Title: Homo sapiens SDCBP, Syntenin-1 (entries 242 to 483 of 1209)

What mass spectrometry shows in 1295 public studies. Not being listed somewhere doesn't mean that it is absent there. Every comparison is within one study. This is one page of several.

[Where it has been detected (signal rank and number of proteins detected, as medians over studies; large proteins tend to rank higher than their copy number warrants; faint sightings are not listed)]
- T-REx-293 cells: rank 1800 of 7100 (2 studies, 1600 to 2000)
- KBM-7 cells: rank 1900 of 7500 (1 study)
- BJ-5ta cells: rank 1700 of 6400 (1 study)
- H1299 cells: rank 1800 of 7300 (3 studies, 1000 to 1900)
- KGN cells: rank 1400 of 4100 (3 studies, 1100 to 1900)
- hTERT RPE-1 cells: rank 1800 of 7100 (3 studies, 900 to 2900)
- induced pluripotent stem cells: rank 1900 of 7300 (18 studies, middle half 1600 to 2900)
- lentoid bodies: rank 2000 of 8700 (1 study)
- trigeminal ganglion: rank 1000 of 2300 (1 study)
- NUGC-4 cells: rank 1100 of 2300 (1 study)
- cortical organoids: rank 1500 of 4900 (4 studies, 650 to 1800)
- RPTEC/TERT1 cells: rank 1300 of 3300 (2 studies, 1000 to 1500)
- SW480 and SW620 cells: rank 1300 of 3700 (1 study)
- memory T cells: rank 1600 of 5500 (1 study)
- UPMM2 cells: rank 1200 of 3000 (1 study)
- teratoma: rank 1300 of 3400 (1 study)
- luminal progenitor cells: rank 1700 of 5800 (1 study)
- meningioma: rank 890 of 1600 (2 studies, 700 to 1100)
- skin mast cells: rank 1200 of 2900 (1 study)
- N/TERT keratinocytes: rank 1500 of 4700 (1 study)
- jejunal enteroids: rank 1800 of 6700 (1 study)
- MV4-11 cells: rank 1800 of 6300 (6 studies, 1200 to 2800)
- H9 embryonic stem cells: rank 1500 of 4600 (1 study)
- HEK293T cells: rank 1700 of 5600 (37 studies, middle half 1400 to 2400)
- SW620 cells: rank 1800 of 6500 (5 studies, 1700 to 3700)
- HT-1080 cells: rank 1600 of 5000 (5 studies, 1200 to 3300)
- spleen: rank 1300 of 3200 (1 study)
- brain: rank 1700 of 5700 (2 studies, 1500 to 1900)
- DLD-1 cells: rank 1400 of 3800 (9 studies, middle half 1000 to 1700)
- granulosa cells: rank 1400 of 4000 (4 studies, 1400 to 3500)
- NCI-H660 cells: rank 2200 of 9500 (1 study)
- placental villi (Homo sapiens with Zika virus): rank 1300 of 3200 (1 study)
- left ventricle: rank 1600 of 5000 (5 studies, 1200 to 2400)
- placental villi: rank 1300 of 3200 (1 study)
- naive T cells: rank 1700 of 5400 (1 study)
- ALL-SIL cells: rank 1300 of 3300 (1 study)
- A549 cells (Homo sapiens with Influenza B virus): rank 1700 of 5300 (1 study)
- A375R cells: rank 1700 of 5600 (1 study)
- OMM2.3 cells: rank 1300 of 3300 (1 study)
- iPSC-derived endothelial cells: rank 1900 of 6700 (1 study)
- astrocytes (Homo sapiens with Severe acute respiratory syndrome coronavirus 2): rank 1700 of 5600 (1 study)
- H1688 cells: rank 1100 of 2200 (1 study)
- SK-OV-3 cells: rank 1400 of 3900 (5 studies, 470 to 3000)
- KM12 cells: rank 1700 of 5500 (2 studies, 1400 to 2000)
- prostate tumor orthograft (Homo sapiens with Mus musculus): rank 1300 of 3100 (1 study)
- EBC-1 cells: rank 1600 of 5000 (2 studies, 1300 to 2000)
- bile: rank 1000 of 2000 (2 studies, 1000 to 1100)
- breast cell lines: rank 1100 of 2300 (1 study)
- meibomian gland carcinoma cells: rank 1400 of 3800 (1 study)
- placenta barrier model: rank 2000 of 7000 (1 study)
- THP-1 cells (Homo sapiens with Semliki Forest virus): rank 1600 of 4900 (1 study)
- white matter: rank 1700 of 5200 (2 studies, 1300 to 2100)
- MEL202 R625G-DEG cells: rank 2100 of 7900 (1 study)
- glomeruli: rank 1500 of 4000 (2 studies, 1200 to 1800)
- SW48 cells: rank 1400 of 3400 (1 study)
- low-density neutrophils: rank 1300 of 3200 (1 study)
- macrophages: rank 1400 of 3600 (2 studies, 490 to 2300)
- SNU-C5 cells (Homo sapiens with Escherichia coli): rank 2200 of 9100 (1 study)
- SNU-423 cells: rank 1900 of 6600 (1 study)
- gastric cancer cell lines: rank 2000 of 7500 (1 study)
- surgical drain fluid: rank 970 of 1700 (1 study)
- hepatic progenitor cells: rank 1400 of 3400 (1 study)
- HK-2 cells: rank 1600 of 4600 (2 studies, 1100 to 2100)
- intermediate monocytes: rank 1500 of 4100 (1 study)
- astrocytes (Homo sapiens with Human immunodeficiency virus 1 with Severe acute respiratory syndrome coronavirus 2): rank 1800 of 5600 (1 study)
- vertebra bone marrow: rank 1800 of 5400 (1 study)
- PL-21 cells: rank 1800 of 5700 (1 study)
- UPMM3 cells: rank 1400 of 3200 (1 study)
- HPDE cells: rank 1200 of 2500 (1 study)
- iPSC-derived cortical neurons: rank 1800 of 5500 (2 studies, 1300 to 2300)
- HCC1937 cells: rank 1500 of 4100 (1 study)
- adipose tissue mast cells: rank 1300 of 3000 (1 study)
- colon: rank 1800 of 5800 (2 studies, 1600 to 2100)
- NCI-H2030 cells: rank 1800 of 5600 (2 studies, 1200 to 2400)
- HBLAK cells: rank 1200 of 2400 (1 study)
- MRC-5 cells: rank 1400 of 3500 (1 study)
- OCI-AML5 cells: rank 1800 of 5900 (1 study)
- MDA-MB-436 cells: rank 980 of 1600 (1 study)
- amygdala: rank 1000 of 1700 (1 study)
- pancreatic ductal adenocarcinoma cells: rank 920 of 1400 (1 study)
- intestinal organoid monolayers (Homo sapiens with microbial community): rank 1900 of 6300 (1 study)
- metastatic pancreatic ductal adenocarcinoma tumor: rank 2000 of 7000 (1 study)
- DKFZ-BT40 cells: rank 1800 of 5600 (1 study)
- adipose-derived stem cells: rank 1400 of 3100 (1 study)
- hCMEC/D3 cells: rank 1800 of 5500 (2 studies, 1400 to 2200)
- ML-2 cells: rank 1900 of 5800 (1 study)
- HEL cells: rank 1800 of 5500 (1 study)
- lung: rank 1600 of 4000 (8 studies, middle half 1300 to 1900)
- KARPAS-45 cells: rank 1400 of 3400 (1 study)
- keratinocytes: rank 1600 of 4100 (6 studies, 360 to 2200)
- neuroblastoma cells: rank 1500 of 3800 (1 study)
- sonicate fluid: rank 1300 of 2700 (1 study)
- glioblastoma tumor: rank 1400 of 3100 (1 study)
- 293T cells: rank 1800 of 5400 (2 studies, 580 to 3100)
- enteroids: rank 2000 of 6300 (1 study)
- iPSC-derived cardiomyocytes: rank 1900 of 6000 (7 studies, 780 to 3000)
- subcutaneous adipose tissue: rank 1600 of 3900 (3 studies, 930 to 2700)
- dental pulp stem cells: rank 1700 of 4400 (1 study)
- SW480 cells: rank 2100 of 6700 (8 studies, middle half 1500 to 3100)
- bladder cancer cell lines: rank 1800 of 4900 (1 study)
- dental plaque (microbial community with Homo sapiens): rank 1300 of 2500 (1 study)
- CD8+ CAR-T cells: rank 2000 of 6400 (1 study)
- SKOV3-IP1 cells: rank 2000 of 6300 (1 study)
- anterior lens capsule: rank 1900 of 5500 (1 study)
- iPSC-derived podocytes: rank 1500 of 3400 (1 study)
- synovial fibroblasts: rank 2000 of 6000 (1 study)
- ventricular zone: rank 1300 of 2600 (1 study)
- DU145 cells: rank 2000 of 6200 (2 studies, 770 to 3300)
- QBI-293 cells: rank 2100 of 7000 (1 study)
- Huh7 cells: rank 2200 of 7300 (10 studies, middle half 1700 to 3300)
- prostate: rank 1300 of 2500 (2 studies)
- A375 cells: rank 2000 of 6100 (11 studies, middle half 1800 to 2200)
- HPB-ALL cells: rank 1500 of 3200 (1 study)
- HFE145 cells: rank 1300 of 2400 (1 study)
- AsPC-1 cells: rank 1500 of 3200 (2 studies, 1300 to 1600)
- SW1463 cells: rank 2400 of 8600 (1 study)
- occipital artery: rank 1700 of 4200 (1 study)
- RD cells: rank 2300 of 7700 (2 studies, 1900 to 2700)
- cerebral organoids: rank 2000 of 6100 (7 studies, 140 to 2300)
- left atrium: rank 1900 of 5300 (1 study)
- mesenchymal stem cells: rank 1800 of 4800 (4 studies, 960 to 2300)
- SK-N-BE(2)-C cells: rank 1800 of 4700 (1 study)
- HBEC3-KT cells: rank 1800 of 4600 (1 study)
- organotypic epidermis: rank 2100 of 6700 (1 study)
- LS174T cells: rank 1800 of 4700 (2 studies)
- kidney: rank 1500 of 3400 (2 studies, 1200 to 1800)
- A549-hACE2 cells: rank 2200 of 6700 (1 study)
- peripheral blood AML blasts: rank 2000 of 5500 (1 study)
- NB1 cells: rank 2400 of 8300 (2 studies, 2000 to 2800)
- sperm: rank 1900 of 5000 (5 studies, 780 to 5700)
- DKFZ-BT66 cells: rank 2000 of 5700 (1 study)
- KYSE-270 cells: rank 2400 of 8300 (1 study)
- cytotrophoblast progenitor cells: rank 1400 of 2900 (1 study)
- cardiac microtissue: rank 1500 of 3300 (1 study)
- perirhinal cortex: rank 1900 of 4900 (1 study)
- breast: rank 2300 of 7300 (1 study)
- HMC3 cells: rank 2400 of 8100 (2 studies, 2100 to 2700)
- frontal lobe: rank 1400 of 3000 (1 study)
- double-positive cells: rank 2000 of 5800 (1 study)
- KG-1 cells: rank 2100 of 6000 (1 study)
- MIA PaCa-2 cells: rank 1900 of 5200 (8 studies, middle half 1100 to 2700)
- pelvis: rank 2000 of 5400 (1 study)
- meninges: rank 1500 of 3100 (1 study)
- lung tumor: rank 1900 of 4700 (5 studies, 1200 to 2300)
- Hs 578T cells: rank 2100 of 5800 (1 study)
- iPSC-derived midbrain dopaminergic neurons: rank 2200 of 6800 (2 studies, 1800 to 2700)
- OE33 cells: rank 2000 of 5500 (1 study)
- colon cancer cells: rank 2100 of 6100 (1 study)
- AML cells: rank 2100 of 6000 (3 studies, 1100 to 2500)
- HEK293 cells: rank 2100 of 6100 (43 studies, middle half 1500 to 2600)
- MOLM-13 cells: rank 2100 of 5800 (3 studies, 1600 to 2300)
- Huh1 cells: rank 2100 of 5900 (2 studies, 1900 to 2300)
- skin organoid epidermis: rank 2300 of 7100 (1 study)
- HFFF-TERT fibroblasts: rank 2300 of 6900 (2 studies, 1400 to 3100)
- H4 neuroglioma cells: rank 1600 of 3500 (1 study)
- pancreatic tumor: rank 1900 of 5100 (4 studies, 1400 to 3300)
- temporal cortex: rank 1900 of 4800 (2 studies, 1600 to 2200)
- NCI-H23 cells: rank 2000 of 5400 (2 studies, 1400 to 2700)
- A549-hACE2 cells (Homo sapiens with Severe acute respiratory syndrome coronavirus 2): rank 2200 of 6700 (1 study)
- diffuse intrinsic pontine glioma cells: rank 1600 of 3300 (1 study)
- conventional CD4+ T cells: rank 1500 of 3000 (1 study)
- MEG-01 cells: rank 2400 of 7300 (2 studies, 2100 to 2600)
- right atrial appendage: rank 1700 of 3900 (1 study)
- mature monocyte-derived dendritic cells: rank 1700 of 3800 (1 study)
- patient-derived glioblastoma cells: rank 1800 of 4100 (1 study)
- pancreatic tumor epithelium: rank 1600 of 3200 (1 study)
- NCI-H1975 cells: rank 2100 of 5500 (2 studies, 1000 to 3100)
- HK-2 cells (Homo sapiens with Severe acute respiratory syndrome coronavirus 2): rank 1800 of 4300 (1 study)
- BT-474 cells: rank 2500 of 8000 (2 studies, 1900 to 3100)
- SNU-C5 cells: rank 2500 of 8000 (1 study)
- HFFF-TERT fibroblasts (Homo sapiens with Vaccinia virus): rank 2400 of 6900 (2 studies, 1500 to 3300)
- KM12L4a cells: rank 2100 of 5600 (1 study)
- TIG-3 cells: rank 2300 of 6700 (1 study)
- CD4+ T cells: rank 2500 of 7700 (2 studies, 1300 to 3700)
- adipocytes: rank 1700 of 3700 (2 studies, 620 to 2900)
- SUIT-2.028 cells: rank 1200 of 1700 (1 study)
- ovarian clear cell carcinoma cells: rank 2200 of 6100 (1 study)
- colon organoids: rank 2100 of 5400 (2 studies, 1700 to 2500)
- SK-HEP-1 cells: rank 1700 of 3600 (1 study)
- blastocyst: rank 2200 of 5800 (1 study)
- MDA-MB-415 cells: rank 1800 of 4000 (1 study)
- primary hepatocytes: rank 2100 of 5400 (2 studies, 2000 to 2200)
- high-grade glioma: rank 1700 of 3500 (2 studies, 1300 to 2000)
- peripheral blood leukemia cells: rank 2200 of 5600 (3 studies, 1900 to 2500)
- tumor pericytes: rank 2100 of 5600 (1 study)
- regulatory T cells: rank 1600 of 3100 (1 study)
- WPMY-1 cells: rank 1600 of 3100 (1 study)
- SH-SY5Y cells: rank 2500 of 7500 (11 studies, middle half 1800 to 3600)
- monocyte-derived mature dendritic cells: rank 1800 of 3900 (1 study)
- gingival crevicular fluid (Homo sapiens with microbial community): rank 1400 of 2500 (1 study)
- iPSC-derived cardiomyocyte differentiation culture: rank 1900 of 4400 (1 study)
- 2-cell embryo: rank 2300 of 6100 (1 study)
- H1975 cells: rank 1600 of 3000 (1 study)
- temporal artery: rank 1900 of 4200 (1 study)
- CaOV3 cells: rank 2100 of 5000 (1 study)
- U2OS cells: rank 2400 of 6400 (13 studies, middle half 1800 to 2900)
- 1BR3-hTERT cells: rank 2500 of 7400 (1 study)
- craniopharyngioma: rank 2100 of 5300 (1 study)
- HPNE cells: rank 2100 of 4900 (1 study)
- K562 cells: rank 2300 of 6000 (20 studies, middle half 1800 to 2600)
- TT cells: rank 2700 of 8100 (1 study)
- choroid plexus organoids: rank 2400 of 6300 (1 study)
- right atrium: rank 2100 of 5200 (2 studies, 2000 to 2300)
- fibroblasts: rank 2000 of 4700 (5 studies, 1000 to 4100)
- naive pluripotent stem cells: rank 1900 of 4300 (1 study)
- colorectal tumor: rank 1900 of 4000 (5 studies, 1600 to 2100)
- BxPC-3 cells: rank 1700 of 3300 (3 studies, 1200 to 1700)
- paraganglioma: rank 1700 of 3500 (1 study)
- iPSC-derived midbrain progenitor cells: rank 2400 of 6700 (1 study)
- HMy2.C1R cells: rank 2600 of 7700 (1 study)
- CA1 region of hippocampus: rank 2200 of 5300 (1 study)
- Jurkat cells: rank 2400 of 6500 (14 studies, middle half 2000 to 3400)
- KURAMOCHI cells: rank 2100 of 5100 (1 study)
- MFM223 and MDA-MB-231 cells: rank 2500 of 6900 (1 study)
- CD3+ T cells: rank 1700 of 3100 (1 study)
- visceral adipose tissue: rank 1500 of 2500 (1 study)
- hippocampus: rank 2100 of 4700 (2 studies, 1800 to 2400)
- mature monocyte-derived dendritic cells (Homo sapiens with human herpesvirus 1): rank 1900 of 3800 (1 study)
- vertebra: rank 2300 of 5700 (1 study)
- iPS cells: rank 2000 of 4300 (3 studies, 1900 to 2400)
- premotor cortex: rank 1900 of 3700 (1 study)
- QH cells: rank 1800 of 3500 (1 study)
- frontal cortex: rank 2000 of 4100 (3 studies, 720 to 2000)
- LOUCY cells: rank 1900 of 3600 (1 study)
- stem cell-derived cardiomyocyte aggregates: rank 1900 of 4000 (1 study)
- Huh7 cells (Homo sapiens with SARS coronavirus): rank 2500 of 6500 (1 study)
- synovial membrane: rank 2600 of 7000 (1 study)
- mature monocyte-derived dendritic cells (Homo sapiens with human herpesvirus 2): rank 1900 of 3800 (1 study)
- brainstem: rank 2000 of 4000 (1 study)
- acute myeloid leukemia cells: rank 2000 of 4300 (1 study)
- A431 cells: rank 2800 of 8000 (2 studies, 1900 to 3600)
- bone marrow mesenchymal stromal cells: rank 2400 of 5800 (1 study)
- embryonic stem cells: rank 2600 of 7100 (6 studies, 1700 to 5200)
- skull bone marrow: rank 2100 of 4300 (1 study)
- OPM-2 cells: rank 2800 of 8100 (1 study)
- monocyte-derived mature dendritic cells (Homo sapiens with Human alphaherpesvirus 1): rank 2000 of 3900 (1 study)
- myocardium: rank 1700 of 2800 (1 study)
- PLB-985 cells: rank 2400 of 5900 (1 study)
- entorhinal cortex: rank 2200 of 4800 (1 study)
- Huh7 xenograft tumor (Homo sapiens with Mus musculus): rank 2100 of 4400 (1 study)
- limbal epithelial stem cells: rank 2000 of 4100 (1 study)
- triple-negative breast cancer cells: rank 1500 of 2300 (1 study)